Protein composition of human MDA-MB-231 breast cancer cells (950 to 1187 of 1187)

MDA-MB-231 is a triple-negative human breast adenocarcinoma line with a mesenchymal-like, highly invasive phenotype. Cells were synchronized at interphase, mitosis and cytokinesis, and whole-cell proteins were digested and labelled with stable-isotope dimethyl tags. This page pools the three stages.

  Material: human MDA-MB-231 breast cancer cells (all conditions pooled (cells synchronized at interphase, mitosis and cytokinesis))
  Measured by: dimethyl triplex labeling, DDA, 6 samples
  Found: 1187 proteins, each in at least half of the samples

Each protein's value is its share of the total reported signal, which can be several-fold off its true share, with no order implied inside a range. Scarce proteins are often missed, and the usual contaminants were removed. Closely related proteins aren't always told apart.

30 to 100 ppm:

| gene | protein |
| --- | --- |
| ATP1B3 | Sodium/potassium-transporting ATPase subunit beta-3 |
| CAPN1 | Calpain-1 catalytic subunit |
| CAT | Catalase |
| CDCP1 | CUB domain-containing protein 1 |
| EIF3L | Eukaryotic translation initiation factor 3 subunit L |
| EIF3M | Eukaryotic translation initiation factor 3 subunit M |
| ENSA/ARPP19 | Alpha-endosulfine |
| F3 | Tissue factor |
| GNAS | Guanine nucleotide-binding protein G(s) subunit alpha isoforms XLas |
| GNB1 | Guanine nucleotide-binding protein G(I)/G(S)/G(T) subunit beta-1 |
| HCFC1 | Host cell factor 1 |
| HHIP | Hedgehog-interacting protein |
| HK2 | Hexokinase-2 |
| IFI16 | Gamma-interferon-inducible protein 16 |
| KIF11 | Kinesin-like protein KIF11 |
| KLC1 | Kinesin light chain 1 |
| LIN7C/LIN7A | Protein lin-7 homolog C |
| LRPPRC | Leucine-rich PPR motif-containing protein, mitochondrial |
| MCM2 | DNA replication licensing factor MCM2 |
| NHERF1 | Na(+)/H(+) exchange regulatory cofactor NHE-RF1 |
| NSF | Vesicle-fusing ATPase |
| NSUN2 | RNA cytosine C(5)-methyltransferase NSUN2 |
| OGDH | 2-oxoglutarate dehydrogenase complex component E1 |
| OSTF1 | Osteoclast-stimulating factor 1 |
| PDAP1 | 28 kDa heat- and acid-stable phosphoprotein |
| PGM2 | Phosphopentomutase |
| PLOD3 | Multifunctional procollagen lysine hydroxylase and glycosyltransferase LH3 |
| PPIF | Peptidyl-prolyl cis-trans isomerase F, mitochondrial |
| PPP1CB | Serine/threonine-protein phosphatase PP1-beta catalytic subunit |
| PPP1R12A | Protein phosphatase 1 regulatory subunit 12A |
| PREP | Prolyl endopeptidase |
| RAB2A/RAB2B | Ras-related protein Rab-2A |
| SAMHD1 | Deoxynucleoside triphosphate triphosphohydrolase SAMHD1 |
| SCP2 | Sterol carrier protein 2 |
| SEC24C | Protein transport protein Sec24C |
| SF3B6 | Splicing factor 3B subunit 6 |
| SNRPE | Small nuclear ribonucleoprotein E |
| SPANXD/SPANXC | Sperm protein associated with the nucleus on the X chromosome D |
| SRPK1/SRPK2/SRPK3 | SRSF protein kinase 1 |
| SYAP1 | Synapse-associated protein 1 |
| TAPBP | Tapasin |
| TECR | Very-long-chain enoyl-CoA reductase |
| TOLLIP | Toll-interacting protein |
| TP53 | Cellular tumor antigen p53 |
| TRMT112 | Multifunctional methyltransferase subunit TRM112-like protein |
| TUBG1/TUBG2 | Tubulin gamma-1 chain |
| UAP1 | UDP-N-acetylhexosamine pyrophosphorylase |
| UBE2S | Ubiquitin-conjugating enzyme E2 S |
| UQCRB | Cytochrome b-c1 complex subunit 7 |
| UQCRC1 | Cytochrome b-c1 complex subunit 1, mitochondrial |
| UQCRH | Cytochrome b-c1 complex subunit 6, mitochondrial |
| USP14 | Ubiquitin carboxyl-terminal hydrolase 14 |
| VAC14 | Protein VAC14 homolog |

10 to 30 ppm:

| gene name | name |
| --- | --- |
| ABCE1 | ATP-binding cassette sub-family E member 1 |
| ADSL | Adenylosuccinate lyase |
| AIMP2 | Aminoacyl tRNA synthase complex-interacting multifunctional protein 2 |
| ALDH16A1 | Aldehyde dehydrogenase family 16 member A1 |
| AP3M1/AP3M2 | AP-3 complex subunit mu-1 |
| API5 | Apoptosis inhibitor 5 |
| ARFGAP1 | ADP-ribosylation factor GTPase-activating protein 1 |
| ARHGDIB | Rho GDP-dissociation inhibitor 2 |
| ARHGEF1 | Rho guanine nucleotide exchange factor 1 |
| ARPC1A | Actin-related protein 2/3 complex subunit 1A |
| ARPC5 | Actin-related protein 2/3 complex subunit 5 |
| ATP2B1/ATP2B4 | Plasma membrane calcium-transporting ATPase 1 |
| ATP5PD | ATP synthase peripheral stalk subunit d, mitochondrial |
| BCLAF1 | Bcl-2-associated transcription factor 1 |
| BPNT1 | 3'(2'),5'-bisphosphate nucleotidase 1 |
| CAV1 | Caveolin-1 |
| CBX5 | Chromobox protein homolog 5 |
| CCDC124 | Coiled-coil domain-containing protein 124 |
| CCDC50 | Coiled-coil domain-containing protein 50 |
| CCNB1 | G2/mitotic-specific cyclin-B1 |
| CHORDC1 | Cysteine and histidine-rich domain-containing protein 1 |
| CIAPIN1 | Anamorsin |
| CNP | 2',3'-cyclic-nucleotide 3'-phosphodiesterase |
| COLGALT1 | Procollagen galactosyltransferase 1 |
| COPS2 | COP9 signalosome complex subunit 2 |
| COPS3 | COP9 signalosome complex subunit 3 |
| CRK | Adapter molecule crk |
| CSDE1 | Cold shock domain-containing protein E1 |
| CSNK2A2 | Casein kinase II subunit alpha' |
| DBN1 | Drebrin |
| DUT | Deoxyuridine 5'-triphosphate nucleotidohydrolase, mitochondrial |
| DYNC1LI1 | Cytoplasmic dynein 1 light intermediate chain 1 |
| ECPAS | Proteasome adapter and scaffold protein ECM29 |
| EIF1/EIF1B | Eukaryotic translation initiation factor 1 |
| EIF2B2 | Translation initiation factor eIF2B subunit beta |
| EIF2B3 | Translation initiation factor eIF2B subunit gamma |
| ELOB | Elongin-B |
| ERAP1 | Endoplasmic reticulum aminopeptidase 1 |
| ETFA | Electron transfer flavoprotein subunit alpha, mitochondrial |
| FAH | Fumarylacetoacetase |
| FAM136A | Protein FAM136A |
| FKBP2 | Peptidyl-prolyl cis-trans isomerase FKBP2 |
| FSCN1 | Fascin |
| GALE | UDP-glucose 4-epimerase |
| GFUS | GDP-L-fucose synthase |
| GIPC1 | PDZ domain-containing protein GIPC1 |
| GLRX3 | Glutaredoxin-3 |
| GNA11/GNAQ/GNA14 | Guanine nucleotide-binding protein subunit alpha-11 |
| GNS | N-acetylglucosamine-6-sulfatase |
| GTF2F1 | General transcription factor IIF subunit 1 |
| H1-10 | Histone H1.10 |
| HAGH | Hydroxyacylglutathione hydrolase, mitochondrial |
| HGS | Hepatocyte growth factor-regulated tyrosine kinase substrate |
| IDH1 | Isocitrate dehydrogenase [NADP] cytoplasmic |
| IGF2BP2 | Insulin-like growth factor 2 mRNA-binding protein 2 |
| IPO9 | Importin-9 |
| ITPR2 | Inositol 1,4,5-trisphosphate-gated calcium channel ITPR2 |
| KIF2C | Kinesin-like protein KIF2C |
| KTN1 | Kinectin |
| LRPAP1 | Alpha-2-macroglobulin receptor-associated protein |
| LSM1 | U6 snRNA-associated Sm-like protein LSm1 |
| M6PR | Cation-dependent mannose-6-phosphate receptor |
| MAGOHB/MAGOH | Protein mago nashi homolog 2 |
| MAP2K2 | Dual specificity mitogen-activated protein kinase kinase 2 |
| MAPK14 | Mitogen-activated protein kinase 14 |
| MARCKSL1 | MARCKS-related protein |
| MCM4 | DNA replication licensing factor MCM4 |
| MCM7 | DNA replication licensing factor MCM7 |
| MFGE8 | Lactadherin |
| MOB1B/MOB1A | MOB kinase activator 1B |
| MYO6 | Unconventional myosin-VI |
| NCAPD2 | Condensin complex subunit 1 |
| NUCKS1 | Nuclear ubiquitous casein and cyclin-dependent kinase substrate 1 |
| NUP205 | Nuclear pore complex protein Nup205 |
| OSBP | Oxysterol-binding protein 1 |
| PCYT1A/PCYT1B | Choline-phosphate cytidylyltransferase A |
| PDCD10 | Programmed cell death protein 10 |
| PDXK | Pyridoxal kinase |
| PELO | Protein pelota homolog |
| PITPNB | Phosphatidylinositol transfer protein beta isoform |
| POGLUT3 | Protein O-glucosyltransferase 3 |
| PPIL1 | Peptidyl-prolyl cis-trans isomerase-like 1 |
| PPME1 | Protein phosphatase methylesterase 1 |
| PRKAR2A/PRKAR2B | cAMP-dependent protein kinase type II-alpha regulatory subunit |
| PSMF1 | Proteasome inhibitor PI31 subunit |
| PTPN11 | Tyrosine-protein phosphatase non-receptor type 11 |
| PVR | Poliovirus receptor |
| PXN | Paxillin |
| RAB8A | Ras-related protein Rab-8A |
| RAC2 | Ras-related C3 botulinum toxin substrate 2 |
| RCC1 | Regulator of chromosome condensation |
| RCC2 | Protein RCC2 |
| RDH11 | Retinol dehydrogenase 11 |
| REXO2 | Oligoribonuclease, mitochondrial |
| RPN2 | Dolichyl-diphosphooligosaccharide--protein glycosyltransferase subunit 2 |
| RRM1 | Ribonucleoside-diphosphate reductase large subunit |
| RSL1D1 | Ribosomal L1 domain-containing protein 1 |
| RTRAF | RNA transcription, translation and transport factor protein |
| SAE1 | SUMO-activating enzyme subunit 1 |
| SAP18 | Histone deacetylase complex subunit SAP18 |
| SARNP | SAP domain-containing ribonucleoprotein |
| SEPHS1 | Selenide, water dikinase 1 |
| SERPINB9 | Serpin B9 |
| SF3A2 | Splicing factor 3A subunit 2 |
| SFXN1 | Sideroflexin-1 |
| SFXN3 | Sideroflexin-3 |
| SHMT2 | Serine hydroxymethyltransferase, mitochondrial |
| SMAP1 | Stromal membrane-associated protein 1 |
| SMC3 | Structural maintenance of chromosomes protein 3 |
| SNAP23 | Synaptosomal-associated protein 23 |
| SNRPA/SNRPB2 | U1 small nuclear ribonucleoprotein A |
| SNRPA1 | U2 small nuclear ribonucleoprotein A' |
| SNX6 | Sorting nexin-6 |
| SORD | Sorbitol dehydrogenase |
| SPAG9 | C-Jun-amino-terminal kinase-interacting protein 4 |
| SPR | Sepiapterin reductase |
| SRP72 | Signal recognition particle subunit SRP72 |
| SRRM2 | Serine/arginine repetitive matrix protein 2 |
| SSR1 | Translocon-associated protein subunit alpha |
| STAT1 | Signal transducer and activator of transcription 1-alpha/beta |
| STAU1 | Double-stranded RNA-binding protein Staufen homolog 1 |
| SUMO1 | Small ubiquitin-related modifier 1 |
| SURF4 | Surfeit locus protein 4 |
| TBCD | Tubulin-specific chaperone D |
| TES | Testin |
| THRAP3 | Thyroid hormone receptor-associated protein 3 |
| TIMM13 | Mitochondrial import inner membrane translocase subunit Tim13 |
| TIPRL | TIP41-like protein |
| TPX2 | Targeting protein for Xklp2 |
| TRIP10 | Cdc42-interacting protein 4 |
| TTC1 | Tetratricopeptide repeat protein 1 |
| TUBA4A | Tubulin alpha-4A chain |
| TWF2 | Twinfilin-2 |
| VAMP3/VAMP2 | Vesicle-associated membrane protein 3 |
| VBP1 | Prefoldin subunit 3 |
| VPS26A | Vacuolar protein sorting-associated protein 26A |
| VPS4B/VPS4A/FIGNL1 | Vacuolar protein sorting-associated protein 4B |
| VTA1 | Vacuolar protein sorting-associated protein VTA1 homolog |
| WDR5 | WD repeat-containing protein 5 |
| YTHDF2/YTHDF1/YTHDF3 | YTH domain-containing family protein 2 |
| ZRANB2 | Zinc finger Ran-binding domain-containing protein 2 |

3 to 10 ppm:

| gene | description |
| --- | --- |
| ACOT13 | Acyl-coenzyme A thioesterase 13 |
| AGPS | Alkyldihydroxyacetonephosphate synthase, peroxisomal |
| ANP32E | Acidic leucine-rich nuclear phosphoprotein 32 family member E |
| AP1M1 | AP-1 complex subunit mu-1 |
| ARFIP1 | Arfaptin-1 |
| ARMT1 | Damage-control phosphatase ARMT1 |
| ATXN10 | Ataxin-10 |
| CD81 | CD81 antigen |
| CNPY2 | Protein canopy homolog 2 |
| COPS8 | COP9 signalosome complex subunit 8 |
| CST3 | Cystatin-C |
| DECR1 | 2,4-dienoyl-CoA reductase [(3E)-enoyl-CoA-producing], mitochondrial |
| ECHS1 | Enoyl-CoA hydratase, mitochondrial |
| FARSA | Phenylalanine--tRNA ligase alpha subunit |
| GMPPB | Mannose-1-phosphate guanylyltransferase catalytic subunit beta |
| GRB2 | Growth factor receptor-bound protein 2 |
| GSTK1 | Glutathione S-transferase kappa 1 |
| IFIT1 | Antiviral innate immune response effector IFIT1 |
| IPO4 | Importin-4 |
| LRRFIP1 | Leucine-rich repeat flightless-interacting protein 1 |
| LYPLA1 | Acyl-protein thioesterase 1 |
| MAPK1 | Mitogen-activated protein kinase 1 |
| MCM6 | DNA replication licensing factor MCM6 |
| NCKAP1 | Nck-associated protein 1 |
| NOP56 | Nucleolar protein 56 |
| PC | Pyruvate carboxylase, mitochondrial |
| PFDN6 | Prefoldin subunit 6 |
| PPID | Peptidyl-prolyl cis-trans isomerase D |
| PRMT5 | Protein arginine N-methyltransferase 5 |
| PSMB8 | Proteasome subunit beta type-8 |
| RHEB | GTP-binding protein Rheb |
| SDHA | Succinate dehydrogenase [ubiquinone] flavoprotein subunit, mitochondrial |
| SEC23IP | SEC23-interacting protein |
| SH3GL1/SH3GL2 | Endophilin-A2 |
| SLC25A11 | Mitochondrial 2-oxoglutarate/malate carrier protein |
| STAT3 | Signal transducer and activator of transcription 3 |
| SUGT1 | Protein SGT1 homolog |

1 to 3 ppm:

| gene | protein name |
| --- | --- |
| CSTF1 | Cleavage stimulation factor subunit 1 |
| RAB1A | Ras-related protein Rab-1A |
| RPA3 | Replication protein A 14 kDa subunit |
| SLC25A6 | ADP/ATP translocase 3 |
| SPINT2 | Kunitz-type protease inhibitor 2 |
| UBE2C | Ubiquitin-conjugating enzyme E2 C |
| VAPB | Vesicle-associated membrane protein-associated protein B/C |